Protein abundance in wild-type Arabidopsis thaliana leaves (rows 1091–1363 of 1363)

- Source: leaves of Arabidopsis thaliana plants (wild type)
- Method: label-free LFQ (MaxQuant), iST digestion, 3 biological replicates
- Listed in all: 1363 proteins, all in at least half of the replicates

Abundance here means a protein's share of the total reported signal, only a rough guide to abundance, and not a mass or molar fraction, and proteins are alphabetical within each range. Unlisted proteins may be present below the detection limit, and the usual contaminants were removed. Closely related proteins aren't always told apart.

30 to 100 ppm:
- 4CLL5 (Peroxisomal OPC-8:0-CoA ligase 1)
- 4CLL7 (4-coumarate--CoA ligase-like 7)
- A0A178UP13 (GAMM1 protein-like)
- ACBP4 (Acyl-CoA-binding domain-containing protein 4)
- ACX3 (Acyl-coenzyme A oxidase 3, peroxisomal)
- ADK2 (Adenylate kinase 3)
- AGT2 (Alanine--glyoxylate aminotransferase 2 homolog 1, mitochondrial)
- ALDH7B4 (Aldehyde dehydrogenase family 7 member B4)
- APY5 (Probable apyrase 5)
- ARALYDRAFT_475579 (Ribosomal protein S2)
- ARALYDRAFT_658962 (Histone H2A)
- ARALYDRAFT_919664 (Pyruvate kinase)
- At1g01080 (RNA-binding (RRM/RBD/RNP motifs) family protein)
- At1g03220 (Eukaryotic aspartyl protease family protein)
- At1g11930 (Pyridoxal phosphate homeostasis protein)
- At1g23130 (At1g23130/T26J12_10)
- At1g44820 (Aminoacylase like protein)
- At1g62020 (Coatomer subunit alpha-1)
- At1g62640 (Beta-ketoacyl-[acyl-carrier-protein] synthase III, chloroplastic)
- At1g70820 (phosphoglucomutase (alpha-D-glucose-1,6-bisphosphate-dependent))
- At2g03510 (Expressed protein)
- At2g04690 (Uncharacterized protein At2g04690)
- At2g26340 (Expressed protein)
- At2g34810 (Berberine bridge enzyme-like 16)
- At2g40600 (Expressed protein)
- At2g40660 (Nucleic acid-binding, OB-fold-like protein)
- At2g45990 (Ribosomal RNA small subunit methyltransferase G)
- At3g02880 (Probable inactive receptor kinase At3g02880)
- At3g07010 (Probable pectate lyase 8)
- At3g07470 (DUF538 family protein)
- At3g18410 (NADH dehydrogenase [ubiquinone] 1 beta subcomplex subunit 10-B)
- At3g51140 (DnaJ (DUF3353))
- At3g53560 (Tetratricopeptide repeat (TPR)-like superfamily protein)
- At3g54760 (Dentin sialophosphoprotein-like protein)
- At4g13360 (3-hydroxyisobutyryl-CoA hydrolase-like protein 3, mitochondrial)
- At4g26390 (Probable pyruvate kinase, cytosolic isozyme)
- At4g33500 (Probable protein phosphatase 2C 62)
- At5g07830 (Heparanase-like protein 1)
- At5g10920 (Argininosuccinate lyase, chloroplastic)
- At5g12940 (Leucine-rich repeat (LRR) family protein)
- At5g36230 (ARM repeat superfamily protein)
- At5g39410 (Probable mitochondrial saccharopine dehydrogenase-like oxidoreductase At5g39410)
- At5g45170 (Haloacid dehalogenase-like hydrolase (HAD) superfamily protein)
- At5g48480 (Uncharacterized protein At5g48480)
- At5g53850 (Probable bifunctional methylthioribulose-1-phosphate dehydratase/enolase-phosphatase E1)
- At5g56260 (Putative 4-hydroxy-4-methyl-2-oxoglutarate aldolase 3)
- At5g64460 (Phosphoglycerate mutase-like protein 1)
- ATP4 (ATP synthase protein MI25)
- AtSLP1 (SPFH/Band 7/PHB domain-containing membrane-associated protein family)
- AXX17_At5g47660 (Similarity to 5-nucleotidase)
- BAG7 (BAG family molecular chaperone regulator 7)
- BGAL6 (Beta-galactosidase 6)
- BGLU26 (Beta-glucosidase 26, peroxisomal)
- BIG3 (Brefeldin A-inhibited guanine nucleotide-exchange protein 3)
- BOU (Mitochondrial carnitine/acylcarnitine carrier-like protein)
- BXL7 (Probable beta-D-xylosidase 7)
- CCT4 (T-complex protein 1 subunit delta)
- CHI1 (Chalcone--flavanone isomerase 1)
- CLMP1 (Protein CLMP1)
- CPK21 (Calcium-dependent protein kinase 21)
- CPK5 (Calcium-dependent protein kinase 5)
- CSY3 (Citrate synthase 3, peroxisomal)
- CYP97B3 (Cytochrome P450 97B3, chloroplastic)
- CYP97C1 (Carotene epsilon-monooxygenase, chloroplastic)
- CYSD2 (Bifunctional L-3-cyanoalanine synthase/cysteine synthase D2)
- DJA7 (Molecular chaperone Hsp40/DnaJ family protein)
- EMB2761 (Threonine--tRNA ligase, chloroplastic/mitochondrial 2)
- EMB3004 (Bifunctional 3-dehydroquinate dehydratase/shikimate dehydrogenase, chloroplastic)
- ERF1-1 (Eukaryotic peptide chain release factor subunit 1-1)
- F13G24.260 (Furry)
- F17A17.6 (thiohydroximate-O-sulfate sulfate/sulfur-lyase (nitrile-forming))
- F24G16.250 (Nucleic acid-binding, OB-fold-like protein)
- FAX3 (Protein FATTY ACID EXPORT 3, chloroplastic)
- FIS1A (Mitochondrial fission 1 protein A)
- FTSZ1 (Cell division protein FtsZ homolog 1, chloroplastic)
- GATA (Glutamyl-tRNA(Gln) amidotransferase subunit A, chloroplastic/mitochondrial)
- GDPDL4 (Glycerophosphodiester phosphodiesterase GDPDL4)
- GLT1 (Glutamate synthase 1 [NADH], chloroplastic)
- GRXS12 (Monothiol glutaredoxin-S12, chloroplastic)
- GRXS16 (Bifunctional monothiol glutaredoxin-S16, chloroplastic)
- GRXS17 (Monothiol glutaredoxin-S17)
- HO1 (Heme oxygenase 1, chloroplastic)
- HSP70-2/HSP70-18 (Heat shock 70 kDa protein 2)
- HSP90-6 (Heat shock protein 90-6, mitochondrial)
- ILA (Protein ILITYHIA)
- IMDH2 (3-isopropylmalate dehydrogenase 2, chloroplastic)
- INVE (Alkaline/neutral invertase E, chloroplastic)
- LACS9 (Long chain acyl-CoA synthetase 9, chloroplastic)
- LETM2 (LETM1-like protein)
- LPA3 (Protein LPA3)
- LRR-RLK (Probable leucine-rich repeat receptor-like serine/threonine-protein kinase At3g14840)
- LTL1 (GDSL esterase/lipase LTL1)
- MAP65-1 (65-kDa microtubule-associated protein 1)
- MES3 (Methylesterase 3)
- MIRO1 (Mitochondrial Rho GTPase 1)
- MJB24.14 (Glucose-6-phosphate 1-epimerase)
- MOS11 (Protein MODIFIER OF SNC1 11)
- MPA24.10 (2-oxoglutarate dehydrogenase, E1 component)
- MSI4 (WD-40 repeat-containing protein MSI4)
- NAT6 (Nucleobase-ascorbate transporter 6)
- NDC1 (Alternative NAD(P)H-ubiquinone oxidoreductase C1, chloroplastic/mitochondrial)
- NIA2 (Nitrate reductase [NADH] 2)
- NodGS (Nodulin/glutamine synthase-like protein)
- NOP56 (Nucleolar protein 56)
- NSF (Vesicle-fusing ATPase)
- NTRC (NADPH-dependent thioredoxin reductase 3)
- NUDT3 (Nudix hydrolase 3)
- OMT1 (Flavone 3'-O-methyltransferase 1)
- OPR1 (12-oxophytodienoate reductase 1)
- OST3B (Probable dolichyl-diphosphooligosaccharide--protein glycosyltransferase subunit 3B)
- OXP1 (5-oxoprolinase 1)
- P2 (NADP-dependent alkenal double bond reductase P2)
- PAB (Protein IN CHLOROPLAST ATPASE BIOGENESIS, chloroplastic)
- PAP10 (Purple acid phosphatase 10)
- PBG1 (Proteasome subunit beta type-4)
- PDS (15-cis-phytoene desaturase, chloroplastic/chromoplastic)
- PECT1 (Ethanolamine-phosphate cytidylyltransferase)
- PER21 (Peroxidase 21)
- PFP-BETA2 (Pyrophosphate--fructose 6-phosphate 1-phosphotransferase subunit beta 2)
- PGIC (Glucose-6-phosphate isomerase, cytosolic)
- PKP2 (Plastidial pyruvate kinase 2)
- PLDDELTA (Phospholipase D delta)
- PLP2 (Patatin-like protein 2)
- PNP1 (Polyribonucleotide nucleotidyltransferase 1, chloroplastic)
- PP2A3/PP2A4 (Serine/threonine-protein phosphatase PP2A-3 catalytic subunit)
- PRP8A/PRP8B (Pre-mRNA-processing-splicing factor 8A)
- PTAC17 (At1g80480)
- PTAC5 (Protein disulfide isomerase pTAC5, chloroplastic)
- PU1 (Pullulanase 1, chloroplastic)
- PUR5 (Phosphoribosylformylglycinamidine cyclo-ligase, chloroplastic)
- PURA1 (Transcription factor Pur-alpha 1)
- PYR4 (Dihydroorotase, mitochondrial)
- PYRB (Aspartate carbamoyltransferase, chloroplastic)
- RABB1C (Ras-related protein RABB1c)
- RD19A (Cysteine protease RD19A)
- RGP5 (Probable UDP-arabinopyranose mutase 5)
- RH56/RH15 (DEAD-box ATP-dependent RNA helicase 56)
- RHON1 (Rho-N domain-containing protein 1, chloroplastic)
- RPL34C (Large ribosomal subunit protein eL34x)
- RPN2A (26S proteasome non-ATPase regulatory subunit 1 homolog A)
- RPN5A/RPN5B (26S proteasome non-ATPase regulatory subunit 12 homolog A)
- RPN9A (26S proteasome non-ATPase regulatory subunit 13 homolog A)
- RPS15AA/RPS15AD (Small ribosomal subunit protein uS8z/uS8w)
- RPS7A (Small ribosomal subunit protein eS7z)
- RPT6B/RPT6A (26S proteasome regulatory subunit 8 homolog B)
- SAR1A (Small COPII coat GTPase SAR1A)
- SBP2 (Selenium-binding protein 2)
- SBT1.6 (Subtilisin-like protease SBT1.6)
- SCPL46 (Serine carboxypeptidase-like 46)
- SEOA (Protein SIEVE ELEMENT OCCLUSION A)
- SHM3 (Serine hydroxymethyltransferase 3, chloroplastic)
- SOT18 (Cytosolic sulfotransferase 18)
- SPDSYN2 (Spermidine synthase 2)
- SPP (Stromal processing peptidase, chloroplastic)
- STR2 (Thiosulfate/3-mercaptopyruvate sulfurtransferase 2)
- SUFE1 (SufE-like protein 1, chloroplastic/mitochondrial)
- T19K24.17 (Molybdenum cofactor sulfurase family protein)
- T24H18_200 (Selenoprotein O)
- T6H22.14 (Obg-like ATPase 1)
- TIF3B1 (Eukaryotic translation initiation factor 3 subunit B)
- TIF3E1 (Eukaryotic translation initiation factor 3 subunit E)
- TIF3K1 (Eukaryotic translation initiation factor 3 subunit K)
- TOL1 (TOM1-like protein 1)
- TOM40-1 (Mitochondrial import receptor subunit TOM40-1)
- TPR4 (Tetratricopeptide repeat (TPR)-like superfamily protein)
- TUBB7 (Tubulin beta-7 chain)
- UGT88A1 (UDP-glycosyltransferase 88A1)
- UPL2/UPL1 (E3 ubiquitin-protein ligase UPL2)
- UPP (Uracil phosphoribosyltransferase, chloroplastic)
- UREG (Urease accessory protein G)
- XK2 (Xylulose kinase 2)
- XTH7 (Probable xyloglucan endotransglucosylase/hydrolase protein 7)
- XYLA (Xylose isomerase)
- Y3IP1 (Ycf3-interacting protein 1, chloroplastic)

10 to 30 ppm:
- AAE15 (Long-chain-fatty-acid--[acyl-carrier-protein] ligase AEE15, chloroplastic)
- ABCE2 (ABC transporter E family member 2)
- ABCI8 (Iron-sulfur cluster assembly SufBD family protein ABCI8, chloroplastic)
- AHASS1 (Acetolactate synthase small subunit 1, chloroplastic)
- ALDH3F1 (Aldehyde dehydrogenase family 3 member F1)
- ALY4 (THO complex subunit 4D)
- APP1 (Aminopeptidase P1)
- At1g07700 (Thioredoxin-like 4, chloroplastic)
- At1g18270 (Ketose-bisphosphate aldolase class-II family protein)
- At1g26850 (Probable methyltransferase PMT2)
- At1g54220 (Dihydrolipoyllysine-residue acetyltransferase component 3 of pyruvate dehydrogenase complex, mitochondrial)
- At1g60420 (Probable nucleoredoxin 1)
- At1g63660 (GMP synthase [glutamine-hydrolyzing])
- At1g72550 (Phenylalanine--tRNA ligase beta subunit, cytoplasmic)
- At2g43590 (Endochitinase At2g43590)
- At2g43770 (At2g43770)
- At2g45060 (Alanine-tRNA ligase)
- At3g26720 (Alpha-mannosidase At3g26720)
- At3g45770 (Enoyl-[acyl-carrier-protein] reductase, mitochondrial)
- At3g51890 (Clathrin light chain 3)
- At4g09040 (RNA-binding (RRM/RBD/RNP motifs) family protein)
- At4g09670 (Uncharacterized oxidoreductase At4g09670)
- At4g30310 (mRNA, clone: RAFL25-18-P16)
- At5g03660 (AT5g03660/F17C15_80)
- At5g04440 (At5g04440)
- At5g61970 (Signal recognition particle subunit SRP68)
- At5g66420 (AT5G66420 protein)
- AXX17_At1g57060 ((thale cress) hypothetical protein)
- AXX17_At4g32570 ((thale cress) hypothetical protein)
- BGAL8 (Beta-galactosidase 8)
- BRO1 (Vacuolar-sorting protein BRO1)
- CPN60B3 (Chaperonin 60 subunit beta 3, chloroplastic)
- CPP1 (Protein CHAPERONE-LIKE PROTEIN OF POR1, chloroplastic)
- CWINV1 (Beta-fructofuranosidase, insoluble isoenzyme CWINV1)
- CYP21-4 (Peptidyl-prolyl cis-trans isomerase CYP21-4)
- CYP84A1 (Cytochrome P450 84A1)
- DDB1A/DDB1B (DNA damage-binding protein 1a)
- DRP1E (Phragmoplastin DRP1E)
- ECA1/ECA4 (Calcium-transporting ATPase 1, endoplasmic reticulum-type)
- EIF4G (Eukaryotic translation initiation factor 4G)
- EMB2369 (Leucine--tRNA ligase, chloroplastic/mitochondrial)
- EPSIN1 (Clathrin interactor EPSIN 1)
- ERDJ3B (DnaJ protein ERDJ3B)
- F11F12.19 (F11F12.19 protein)
- F28O16.18 (Putative translation initiation factor IF-2)
- F6D8.11 (F6D8.11 protein)
- FOLD4 (Bifunctional protein FolD 4, chloroplastic)
- FZL (Probable transmembrane GTPase FZO-like, chloroplastic)
- GLL23 (Inactive GDSL esterase/lipase-like protein 23)
- GSTU16 (Glutathione S-transferase U16)
- HCAR (7-hydroxymethyl chlorophyll a reductase, chloroplastic)
- HCF101 (Fe-S cluster assembly factor HCF101, chloroplastic)
- HOP2 (Hsp70-Hsp90 organizing protein 2)
- KAT5 (3-ketoacyl-CoA thiolase 5, peroxisomal)
- LA1 (La protein 1)
- LOG8 (Cytokinin riboside 5'-monophosphate phosphoribohydrolase LOG8)
- MCCA (Methylcrotonoyl-CoA carboxylase subunit alpha, mitochondrial)
- MIC10 (MICOS complex subunit MIC10)
- MMT1 (Methionine S-methyltransferase)
- MPK4/MPK11 (Mitogen-activated protein kinase 4)
- MRH10.6 (Nuclear transport factor 2 (NTF2) family protein with RNA binding (RRM-RBD-RNP motifs) domain-containing protein)
- MSJ1.22 (fructose-bisphosphatase)
- MVD1 (Diphosphomevalonate decarboxylase MVD1, peroxisomal)
- ND5 (NADH-ubiquinone oxidoreductase chain 5)
- NMT1 (Glycylpeptide N-tetradecanoyltransferase 1)
- NUDT7 (Nudix hydrolase 7)
- OEP64 (Outer envelope protein 64, chloroplastic)
- OVA1 (Methionine--tRNA ligase, chloroplastic/mitochondrial)
- OVA9 (Glutamine--tRNA ligase, cytoplasmic)
- PAA2 (Proteasome subunit alpha type-6-B)
- PDIL5-2 (Protein disulfide-isomerase 5-2)
- PEX14 (Peroxisomal membrane protein PEX14)
- PHB1 (Prohibitin-1, mitochondrial)
- PME18 (Pectinesterase/pectinesterase inhibitor 18)
- PME35 (Probable pectinesterase/pectinesterase inhibitor 35)
- PNSB1 (Photosynthetic NDH subunit of subcomplex B 1, chloroplastic)
- PP2AB1 (Serine/threonine protein phosphatase 2A 55 kDa regulatory subunit B alpha isoform)
- PRP39-1 (Pre-mRNA-processing factor 39-1)
- PSB27-2 (Photosystem II D1 precursor processing protein PSB27-H2, chloroplastic)
- PSL4 (Glucosidase 2 subunit beta)
- QPT (Nicotinate-nucleotide pyrophosphorylase [carboxylating], chloroplastic)
- RAF1.2 (Rubisco accumulation factor 1.2, chloroplastic)
- ROQH (At4g31530)
- RPN8A/RPN8B (26S proteasome non-ATPase regulatory subunit 7 homolog A)
- SEC23F (Protein transport protein SEC23 F)
- SHM2 (Serine hydroxymethyltransferase 2, mitochondrial)
- SPMS (Spermine synthase)
- STN7 (Serine/threonine-protein kinase STN7, chloroplastic)
- T10K17.100 (TBCC domain-containing protein 1)
- T20H2.2 (T20H2.2 protein)
- T5J17.130 (DnaJ-like protein)
- TMN12 (Transmembrane 9 superfamily member 12)
- TOL3 (TOM1-like protein 3)
- UBP13 (Ubiquitin C-terminal hydrolase 13)
- UGT74B1 (UDP-glycosyltransferase 74B1)
- UGT87A2 (UDP-glycosyltransferase 87A2)
- VHA-d1 (V-type proton ATPase subunit d1)
- WEB1 (Protein WEAK CHLOROPLAST MOVEMENT UNDER BLUE LIGHT 1)
- XK1 (D-ribulose kinase)